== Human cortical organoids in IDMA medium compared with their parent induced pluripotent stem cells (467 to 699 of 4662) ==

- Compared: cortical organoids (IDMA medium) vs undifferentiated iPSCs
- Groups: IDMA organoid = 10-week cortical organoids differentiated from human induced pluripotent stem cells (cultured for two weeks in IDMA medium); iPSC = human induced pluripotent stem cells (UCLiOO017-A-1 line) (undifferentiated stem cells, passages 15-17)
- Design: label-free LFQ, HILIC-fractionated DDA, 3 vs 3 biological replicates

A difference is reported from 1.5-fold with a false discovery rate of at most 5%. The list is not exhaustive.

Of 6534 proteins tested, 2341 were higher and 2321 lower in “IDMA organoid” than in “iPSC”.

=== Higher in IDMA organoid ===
gene	protein id	name	fold change	q
GNAQ	P50148	Guanine nucleotide-binding protein G(q) subunit alpha	18×	4e-07
AGAP3	Q96P47	Arf-GAP with GTPase, ANK repeat and PH domain-containing protein 3	18×	2e-06
HSDL1	Q3SXM5	Inactive hydroxysteroid dehydrogenase-like protein 1	18×	6e-06
SYN3	O14994	Synapsin-3	18×	2e-05
RUFY2	Q8WXA3	RUN and FYVE domain-containing protein 2	18×	1e-06
PDXP	Q96GD0	Chronophin	17×	3e-07
CORO1A	P31146	Coronin-1A	17×	4e-07
H2AX	P16104	Histone H2AX	17×	0.0002
DPYSL4	O14531	Dihydropyrimidinase-related protein 4	16×	4e-07
SBF1	O95248	Myotubularin-related protein 5	16×	2e-06
SLC25A4	P12235	ADP/ATP translocase 1	16×	3e-06
SLC25A11	Q02978	Mitochondrial 2-oxoglutarate/malate carrier protein	16×	1e-06
RTN4R	Q9BZR6	Reticulon-4 receptor	16×	1e-05
CRYM	Q14894	Ketimine reductase mu-crystallin	16×	6e-07
RAB6B	Q9NRW1	Ras-related protein Rab-6B	16×	0.0003
HP1BP3	Q5SSJ5	Heterochromatin protein 1-binding protein 3	16×	3e-07
WASF1	Q92558	Actin-binding protein WASF1	16×	5e-07
MAGI3	Q5TCQ9	Membrane-associated guanylate kinase, WW and PDZ domain-containing protein 3	16×	8e-05
ZC2HC1A	Q96GY0	Zinc finger C2HC domain-containing protein 1A	15×	6e-06
PRKACB	P22694	cAMP-dependent protein kinase catalytic subunit beta	15×	4e-06
L1CAM	P32004	Neural cell adhesion molecule L1	15×	2e-06
PACS1	Q6VY07	Phosphofurin acidic cluster sorting protein 1	15×	8e-07
INPP4A	Q96PE3	Inositol polyphosphate-4-phosphatase type I A	15×	2e-06
ATL1	Q8WXF7	Atlastin-1	15×	4e-07
OPTN	Q96CV9	Optineurin	15×	1e-05
RAPH1	Q70E73	Ras-associated and pleckstrin homology domains-containing protein 1	15×	0.0002
SCARB2	Q14108	Lysosome membrane protein 2	15×	2e-05
ENDOD1	O94919	Endonuclease domain-containing 1 protein	14×	2e-05
STX12	Q86Y82	Syntaxin-12	14×	2e-06
CAMKK2	Q96RR4	Calcium/calmodulin-dependent protein kinase kinase 2	14×	0.0001
GPC2	Q8N158	Glypican-2	14×	0.0001
FHL1	Q13642	Four and a half LIM domains protein 1	14×	1e-06
SYT1	P21579	Synaptotagmin-1	14×	3e-06
HPCAL1	P37235	Hippocalcin-like protein 1	14×	2e-06
GBA1	P04062	Lysosomal acid glucosylceramidase	14×	7e-06
NCS1	P62166	Neuronal calcium sensor 1	14×	3e-06
KLHL22	Q53GT1	Kelch-like protein 22	14×	3e-05
PREX1	Q8TCU6	Phosphatidylinositol 3,4,5-trisphosphate-dependent Rac exchanger 1 protein	14×	5e-06
PRCP	P42785	Lysosomal Pro-X carboxypeptidase	13×	8e-05
ATP5F1EP2/ATP5F1E	Q5VTU8	ATP synthase subunit epsilon-like protein, mitochondrial	13×	6e-05
FUT8	Q9BYC5	Alpha-(1,6)-fucosyltransferase	13×	0.0003
GSK3B	P49841	Glycogen synthase kinase-3 beta	13×	2e-05
ENO2	P09104	Gamma-enolase	13×	2e-06
TBC1D24	Q9ULP9	TBC1 domain family member 24	13×	6e-06
IAH1	Q2TAA2	Isoamyl acetate-hydrolyzing esterase 1 homolog	13×	1e-05
DDAH1	O94760	N(G),N(G)-dimethylarginine dimethylaminohydrolase 1	13×	5e-06
RUFY3	Q7L099	Protein RUFY3	13×	0.0006
EPB41L3	Q9Y2J2	Band 4.1-like protein 3	13×	1e-06
RAB22A	Q9UL26	Ras-related protein Rab-22A	13×	1e-05
KDM4B	O94953	Lysine-specific demethylase 4B	13×	5e-06
SV2A	Q7L0J3	Synaptic vesicle glycoprotein 2A	12×	6e-06
SCAI	Q8N9R8	Protein SCAI	12×	3e-06
TMEFF1	Q8IYR6	Tomoregulin-1	12×	6e-06
GPM6B	Q13491	Neuronal membrane glycoprotein M6-b	12×	2e-06
ARHGAP21	Q5T5U3	Rho GTPase-activating protein 21	12×	1e-06
GNA11	P29992	Guanine nucleotide-binding protein subunit alpha-11	12×	5e-07
SEPTIN11	Q9NVA2	Septin-11	12×	5e-07
PPP6R2	O75170	Serine/threonine-protein phosphatase 6 regulatory subunit 2	12×	3e-06

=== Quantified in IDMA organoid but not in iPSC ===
gene name	protein id	name	replicates detected
SIRT2	Q8IXJ6	NAD-dependent protein deacetylase sirtuin-2	3/3
PALMD	Q9NP74	Palmdelphin	3/3
PTCD1	O75127	Pentatricopeptide repeat-containing protein 1, mitochondrial	3/3
RIMS1	Q86UR5	Regulating synaptic membrane exocytosis protein 1	3/3
TOM1L2	Q6ZVM7	TOM1-like protein 2	3/3
CHD3	Q12873	Chromodomain-helicase-DNA-binding protein 3	3/3
NRXN2	Q9P2S2	Neurexin-2	3/3
MOXD1	Q6UVY6	DBH-like monooxygenase protein 1	3/3
SCUBE1	Q8IWY4	Signal peptide, CUB and EGF-like domain-containing protein 1	3/3
FYN	P06241	Tyrosine-protein kinase Fyn	3/3
TMEM65	Q6PI78	Transmembrane protein 65	3/3
DMTN	Q08495	Dematin	3/3
PCDH10	Q9P2E7	Protocadherin-10	3/3
TRIM67	Q6ZTA4	Tripartite motif-containing protein 67	3/3
ZNF512B	Q96KM6	Zinc finger protein 512B	3/3
CRYL1	Q9Y2S2	Lambda-crystallin homolog	3/3
SLC8A1	P32418	Sodium/calcium exchanger 1	3/3
ZEB2	O60315	Zinc finger E-box-binding homeobox 2	3/3
CAMK2A	Q9UQM7	Calcium/calmodulin-dependent protein kinase type II subunit alpha	3/3
SLC1A3	P43003	Excitatory amino acid transporter 1	3/3
SERPINI1	Q99574	Neuroserpin	3/3
APBA1	Q02410	Amyloid-beta A4 precursor protein-binding family A member 1	3/3
GAS7	O60861	Growth arrest-specific protein 7	3/3
HSP90AB4P	Q58FF6	Putative heat shock protein HSP 90-beta 4	3/3
ADGRL3	E7EUW2	Latrophilin-3	3/3
RAB29	O14966	Ras-related protein Rab-7L1	3/3
RCAN1	P53805	Calcipressin-1	3/3
ADGRG1	Q9Y653	Adhesion G-protein coupled receptor G1	3/3
GNPDA2	Q8TDQ7	Glucosamine-6-phosphate deaminase 2	3/3
CHL1	O00533	Neural cell adhesion molecule L1-like protein	3/3
EPHA5	P54756	Ephrin type-A receptor 5	3/3
GUCY1B1	Q02153	Guanylate cyclase soluble subunit beta-1	3/3
SATB2	Q9UPW6	DNA-binding protein SATB2	3/3
PDE4D	Q08499	3',5'-cyclic-AMP phosphodiesterase 4D	3/3
CNTNAP2	Q9UHC6	Contactin-associated protein-like 2	3/3
MRAS	O14807	Ras-related protein M-Ras	3/3
TENM1	Q9UKZ4	Teneurin-1	3/3
MT-ND5	P03915	NADH-ubiquinone oxidoreductase chain 5	3/3
CSPG5	O95196	Chondroitin sulfate proteoglycan 5	3/3
PRNP	P04156	Major prion protein	3/3
NMT2	O60551	Glycylpeptide N-tetradecanoyltransferase 2	3/3
GSDME	O60443	Gasdermin-E	3/3
ACTN2	P35609	Alpha-actinin-2	3/3
SMPD3	Q9NY59	Sphingomyelin phosphodiesterase 3	3/3
ACSL6	Q9UKU0	Long-chain-fatty-acid--CoA ligase 6	3/3
AKT3	Q9Y243	RAC-gamma serine/threonine-protein kinase	3/3
ATP8A2	Q9NTI2	Phospholipid-transporting ATPase IB	3/3
NFIB	O00712	Nuclear factor 1 B-type	3/3
ROBO2	Q9HCK4	Roundabout homolog 2	3/3
ANKRD44	Q8N8A2	Serine/threonine-protein phosphatase 6 regulatory ankyrin repeat subunit B	3/3
FAM171B	Q6P995	Protein FAM171B	3/3
CSDC2	Q9Y534	Cold shock domain-containing protein C2	3/3
CISD1	Q9NZ45	CDGSH iron-sulfur domain-containing protein 1	3/3
PDE1A	P54750	Dual specificity calcium/calmodulin-dependent 3',5'-cyclic nucleotide phosphodiesterase 1A	3/3
ARHGAP33	O14559	Rho GTPase-activating protein 33	3/3
SGIP1	Q9BQI5	SH3-containing GRB2-like protein 3-interacting protein 1	3/3
APLP1	P51693	Amyloid beta precursor like protein 1	3/3
CASKIN1	Q8WXD9	Caskin-1	3/3

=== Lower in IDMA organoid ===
gene	accession	name	fold change	q
SPECC1	Q5M775	Cytospin-B	17×	0.0003
MCM2	P49736	DNA replication licensing factor MCM2	17×	2e-06
TYMS	P04818	Thymidylate synthase	17×	9e-05
DDX52	Q9Y2R4	Probable ATP-dependent RNA helicase DDX52	17×	3e-05
PARN	O95453	Poly(A)-specific ribonuclease PARN	17×	0.0003
HSPA2	P54652	Heat shock-related 70 kDa protein 2	17×	0.0003
AKAP8	O43823	A-kinase anchor protein 8	17×	3e-06
PLS3	P13797	Plastin-3	17×	3e-06
NASP	P49321	Nuclear autoantigenic sperm protein	17×	1e-07
CHD1	O14646	Chromodomain-helicase-DNA-binding protein 1	16×	9e-06
ITGA6	P23229	Integrin alpha-6	16×	1e-06
ANKZF1	Q9H8Y5	tRNA endonuclease ANKZF1	16×	1e-05
BPTF	Q12830	Nucleosome-remodeling factor subunit BPTF	16×	7e-07
NOP14	P78316	Nucleolar protein 14	16×	6e-07
PHACTR4	Q8IZ21	Phosphatase and actin regulator 4	16×	4e-06
DNAJC2	Q99543	DnaJ homolog subfamily C member 2	16×	6e-06
TPM1	Q6ZN40	Tropomyosin 1	15×	2e-06
BRD8	Q9H0E9	Bromodomain-containing protein 8	15×	6e-06
NEK9	Q8TD19	Serine/threonine-protein kinase Nek9	15×	1e-05
MYBBP1A	Q9BQG0	Myb-binding protein 1A	15×	1e-06
GGA2	Q9UJY4	ADP-ribosylation factor-binding protein GGA2	15×	2e-05
ITPR2	Q14571	Inositol 1,4,5-trisphosphate-gated calcium channel ITPR2	15×	5e-05
SBNO1	A3KN83	Protein strawberry notch homolog 1	15×	4e-06
EBNA1BP2	Q99848	Probable rRNA-processing protein EBP2	15×	6e-07
RAD54L2	Q9Y4B4	Helicase ARIP4	15×	9e-06
ARHGEF40	Q8TER5	Rho guanine nucleotide exchange factor 40	15×	2e-06
SMC4	Q9NTJ3	Structural maintenance of chromosomes protein 4	15×	5e-06
FNBP4	Q8N3X1	Formin-binding protein 4	15×	2e-06
SMC2	O95347	Structural maintenance of chromosomes protein 2	15×	1e-06
ARFIP1	P53367	Arfaptin-1	14×	3e-06
CBS	P35520	Cystathionine beta-synthase	14×	2e-06
CDK2	P24941	Cyclin-dependent kinase 2	14×	1e-05
DNAAF5	Q86Y56	Dynein axonemal assembly factor 5	14×	0.0001
PRR12	Q9ULL5	Proline-rich protein 12	14×	2e-06
MCM7	P33993	DNA replication licensing factor MCM7	14×	7e-06
TNRC6B	Q9UPQ9	Trinucleotide repeat-containing gene 6B protein	14×	1e-05
PACSIN3	Q9UKS6	Protein kinase C and casein kinase substrate in neurons protein 3	14×	5e-05
NBN	O60934	Nibrin	14×	0.0002
G3BP1	Q13283	Ras GTPase-activating protein-binding protein 1	14×	6e-07
URB1	O60287	Nucleolar pre-ribosomal-associated protein 1	14×	2e-05
CDC27	P30260	Cell division cycle protein 27 homolog	14×	2e-05
KIF11	P52732	Kinesin-like protein KIF11	13×	0.0001
CDK1	P06493	Cyclin-dependent kinase 1	13×	1e-06
AASS	Q9UDR5	Alpha-aminoadipic semialdehyde synthase, mitochondrial	13×	5e-06
CHD8	Q9HCK8	Chromodomain-helicase-DNA-binding protein 8	13×	8e-07
RRS1	Q15050	Ribosome biogenesis regulatory protein homolog	13×	0.0003
NFRKB	Q6P4R8	Nuclear factor related to kappa-B-binding protein	13×	2e-05
DDX21	Q9NR30	Nucleolar RNA helicase 2	13×	4e-07
MYO1C	O00159	Unconventional myosin-Ic	13×	3e-06
MYO9B	Q13459	Unconventional myosin-IXb	13×	1e-05
SMC5	Q8IY18	Structural maintenance of chromosomes protein 5	13×	4e-06
QPRT	Q15274	Nicotinate-nucleotide pyrophosphorylase [carboxylating]	13×	2e-06
WDR74	Q6RFH5	WD repeat-containing protein 74	13×	2e-05
GATAD2A	Q86YP4	Transcriptional repressor p66-alpha	13×	1e-06
WDR75	Q8IWA0	WD repeat-containing protein 75	13×	1e-05
HACL1	Q9UJ83	2-hydroxyacyl-CoA lyase 1	13×	5e-06
POLR1C	O15160	DNA-directed RNA polymerases I and III subunit RPAC1	12×	4e-06
GPKOW	Q92917	G-patch domain and KOW motifs-containing protein	12×	4e-06
ZCCHC8	Q6NZY4	Zinc finger CCHC domain-containing protein 8	12×	2e-06

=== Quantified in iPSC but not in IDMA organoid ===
gene	accession	name	replicates detected
SLC38A2	Q96QD8	Sodium-coupled neutral amino acid symporter 2	3/3
AURKB	Q96GD4	Aurora kinase B	3/3
BUB1	O43683	Mitotic checkpoint serine/threonine-protein kinase BUB1	3/3
PAPSS2	O95340	Bifunctional 3'-phosphoadenosine 5'-phosphosulfate synthase 2	3/3
KIF15	Q9NS87	Kinesin-like protein KIF15	3/3
PMS1	P54277	PMS1 protein homolog 1	3/3
EPCAM	P16422	Epithelial cell adhesion molecule	3/3
POLE	Q07864	DNA polymerase epsilon catalytic subunit A	3/3
CRABP2	P29373	Cellular retinoic acid-binding protein 2	3/3
GPX8	Q8TED1	Probable glutathione peroxidase 8	3/3
KIF20A	O95235	Kinesin-like protein KIF20A	3/3
RTKN	Q9BST9	Rhotekin	3/3
TP53BP2	Q13625	Apoptosis-stimulating of p53 protein 2	3/3
RPL22L1	Q6P5R6	Ribosomal protein eL22-like	3/3
SHC1	P29353	SHC-transforming protein 1	3/3
ARHGEF10	O15013	Rho guanine nucleotide exchange factor 10	3/3
SLC7A3	Q8WY07	Cationic amino acid transporter 3	3/3
CHEK1	O14757	Serine/threonine-protein kinase Chk1	3/3
EIF2D	P41214	Eukaryotic translation initiation factor 2D	3/3
LAD1	O00515	Ladinin-1	3/3
LTV1	Q96GA3	Protein LTV1 homolog	3/3
SLC29A1	Q99808	Equilibrative nucleoside transporter 1	3/3
NDC80	O14777	Kinetochore protein NDC80 homolog	3/3
GIGYF1	O75420	GRB10-interacting GYF protein 1	3/3
KMT2D	O14686	Histone-lysine N-methyltransferase 2D	3/3
TJAP1	Q5JTD0	Tight junction-associated protein 1	3/3
LIMD1	Q9UGP4	LIM domain-containing protein 1	3/3
ANKHD1	Q8IWZ3	Ankyrin repeat and KH domain-containing protein 1	3/3
PRSS8	Q16651	Prostasin	3/3
PRR14L	Q5THK1	Protein PRR14L	3/3
NOB1	Q9ULX3	RNA-binding protein NOB1	3/3
CDC20	Q12834	Cell division cycle protein 20 homolog	3/3
SPAG5	Q96R06	Sperm-associated antigen 5	3/3
LAMA5	O15230	Laminin subunit alpha-5	3/3
MIS18BP1	Q6P0N0	Mis18-binding protein 1	3/3
CHAF1A	Q13111	Chromatin assembly factor 1 subunit A	3/3
FANCD2	Q9BXW9	Fanconi anemia group D2 protein	3/3
AGTRAP	Q6RW13	Type-1 angiotensin II receptor-associated protein	3/3
PYCARD	Q9ULZ3	Apoptosis-associated speck-like protein containing a CARD	3/3
PTPN14	Q15678	Tyrosine-protein phosphatase non-receptor type 14	3/3
NVL	O15381	Nuclear valosin-containing protein-like	3/3
CDCA2	Q69YH5	Cell division cycle-associated protein 2	3/3
PINX1	Q96BK5	PIN2/TERF1-interacting telomerase inhibitor 1	3/3
DIAPH3	Q9NSV4	Protein diaphanous homolog 3	3/3
TIMELESS	Q9UNS1	Protein timeless homolog	3/3
NUSAP1	Q9BXS6	Nucleolar and spindle-associated protein 1	3/3
ZNF219	Q9P2Y4	Zinc finger protein 219	3/3
MXRA7	P84157	Matrix-remodeling-associated protein 7	3/3
TCF7L1	Q9HCS4	Transcription factor 7-like 1	3/3
NOA1	Q8NC60	Nitric oxide-associated protein 1	3/3
BAG2	O95816	BAG family molecular chaperone regulator 2	3/3
OBSL1	O75147	Obscurin-like protein 1	3/3
TANC1	Q9C0D5	Protein TANC1	3/3
WBP4	O75554	WW domain-binding protein 4	3/3
ZNF593	O00488	Zinc finger protein 593	3/3
SPCS1	Q9Y6A9	Signal peptidase complex subunit 1	3/3
DYSF	O75923	Dysferlin	3/3
PLEKHG3	A1L390	Pleckstrin homology domain-containing family G member 3	3/3